NP_001231282.1 (proteasome subunit beta type-1), Sus scrofa

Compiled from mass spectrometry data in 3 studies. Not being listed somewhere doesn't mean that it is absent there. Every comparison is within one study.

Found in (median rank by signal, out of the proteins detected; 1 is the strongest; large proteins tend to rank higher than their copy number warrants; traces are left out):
• muscle satellite cells — #650 of 2700 (1 study)
• triceps brachii muscle — #410 of 950 (1 study)
• skeletal muscle — #600 of 1800 (2 studies, 500 to 700)
• skeletal muscle (thigh) — #620 of 1700 (1 study)
• biceps femoris muscle — #460 of 910 (1 study)
• skeletal muscle (upper arm) — #650 of 1600 (1 study)
• heart — #680 of 1700 (1 study)